Aasdhppt L-aminoadipate-semialdehyde dehydrogenase-phosphopantetheinyl transferase, Rattus norvegicus [B2RYJ4]

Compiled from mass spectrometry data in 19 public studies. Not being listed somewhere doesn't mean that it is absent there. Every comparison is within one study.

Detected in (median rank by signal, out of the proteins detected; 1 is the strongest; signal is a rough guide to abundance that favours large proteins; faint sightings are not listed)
- INS-1E cells [rank 2100 of 10000 (1 study)]
- spermatids [rank 1900 of 4200 (1 study)]
- liver [rank 2000 of 4600 (3 studies, 220 to 4100)]
- spermatocytes [rank 2100 of 4300 (1 study)]
- heart primordium [rank 2900 of 7200 (1 study)]
- cardiomyocytes [rank 2600 of 5500 (1 study)]
- INS-1 832/13 cells [rank 2100 of 3200 (1 study)]
- PC12 cells [rank 2400 of 3900 (1 study)]
- primitive heart tube [rank 3200 of 7100 (1 study)]
- lateral septum [rank 2500 of 3800 (1 study)]
- medial prefrontal cortex [rank 2900 of 4500 (1 study)]
- INS-1 cells [rank 3200 of 5000 (1 study)]
- kidney [rank 3300 of 5300 (2 studies, 1500 to 5200)]
- heart [rank 3800 of 6500 (2 studies, 3400 to 4300)]
- cultured neuronal cells [rank 3900 of 6300 (1 study)]
- hippocampus [rank 4800 of 8500 (2 studies, 4600 to 5100)]

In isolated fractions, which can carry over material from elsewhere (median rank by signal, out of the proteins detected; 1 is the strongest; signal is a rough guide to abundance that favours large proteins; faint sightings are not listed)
- INS-1E cells, cytoplasm [rank 1200 of 6800 (1 study)]

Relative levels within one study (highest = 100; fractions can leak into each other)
- fractions of INS-1E cells: cytoplasm 100, whole 39, nucleus 6, membranes 5

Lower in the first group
- Torin1 vs untreated, wild type, in rat RCS chondrosarcoma cells: 2x (n=4)

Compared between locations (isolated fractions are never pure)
- cytoplasm vs total lysate, in Rattus norvegicus INS-1E cells: 1.9x higher (n=3)
- membrane fraction vs total lysate, in Rattus norvegicus INS-1E cells: 8.4x lower (n=3)
- nucleus vs total lysate, in Rattus norvegicus INS-1E cells: 7x lower (n=3)